ssuD (Alkanesulfonate monooxygenase) in Pseudomonas putida

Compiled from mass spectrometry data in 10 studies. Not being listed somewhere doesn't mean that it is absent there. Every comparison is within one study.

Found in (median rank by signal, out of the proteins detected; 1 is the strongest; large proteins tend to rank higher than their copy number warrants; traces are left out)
  cultured cells — no. 1000 of 1900 (8 studies, middle half 820 to 1300)

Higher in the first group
  L-malate added to D-alanine vs D-alanine alone, in engineered Pseudomonas putida KT2440 strain grown in M9 minimal medium: quantified only in alanine + malate (n=3)
  glucose with acetate vs glucose alone, in Pseudomonas putida KT2440 wild-type strain cultures: 13× (n=3)
  high sugar mixture vs glucose minimal medium, evolved strain LSM1, in cells of engineered Pseudomonas putida KT2440 strains: 23× (n=4)

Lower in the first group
  fleQ deletion vs parent strain, in engineered Pseudomonas putida KT2440 strain 2162 cells: 6.6× (n=4)
  p-coumarate added to D-alanine and L-malate vs D-alanine and L-malate alone, in engineered Pseudomonas putida KT2440 strain grown in M9 minimal medium: quantified only in alanine + malate (n=3)
  acetate vs glucose as carbon source, in Pseudomonas putida KT2440 wild-type strain cultures: quantified only in WT glucose (n=3)
  gacA E197K and fabB L77P double mutant vs parental strain, both grown in 100 mM acetate, in genome-reduced Pseudomonas putida KT2440 SEM1.4 cells grown on acetate minimal medium: quantified only in Parental (n=4)